Heme exporter protein C (ccmC) in Pseudomonas aeruginosa

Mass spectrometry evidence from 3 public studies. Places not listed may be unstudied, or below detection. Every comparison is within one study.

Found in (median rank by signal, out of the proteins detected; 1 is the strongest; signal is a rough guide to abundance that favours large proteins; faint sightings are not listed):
- cultured cells — no. 1800 of 3500 (2 studies, 1400 to 2300)

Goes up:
- Pseudomonas aeruginosa UCBPP-PA14 cells in MOPS minimal medium | transition to carbon starvation (immediately after switch) vs 48 h nitrogen starvation | 2.1-fold (n=4)
- Pseudomonas aeruginosa UCBPP-PA14 cells in MOPS minimal medium | 24 h carbon starvation (after nitrogen starvation) vs 48 h nitrogen starvation | 2.1-fold (n=4)